**PPM1L – PPM-type phosphatase domain-containing protein, Gallus gallus**

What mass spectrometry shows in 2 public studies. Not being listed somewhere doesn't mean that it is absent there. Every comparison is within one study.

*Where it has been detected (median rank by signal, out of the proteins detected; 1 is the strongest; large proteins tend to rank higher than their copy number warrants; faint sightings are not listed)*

• chondrogenic micromass culture | no. 4100 of 5900 (1 study)

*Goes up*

• day 6 vs day 1 of chondrogenic culture — chondrogenic micromass cultures from chicken embryonic limb bud chondroprogenitor cells — 1.8x (n=3)

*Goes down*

• day 15 vs day 1 of chondrogenic culture — chondrogenic micromass cultures from chicken embryonic limb bud chondroprogenitor cells — 2.6x (n=3)

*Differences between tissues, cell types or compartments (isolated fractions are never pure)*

• migrasomes (collagen) vs cell body — Gallus gallus embryo cells — 1.7x higher (n=3)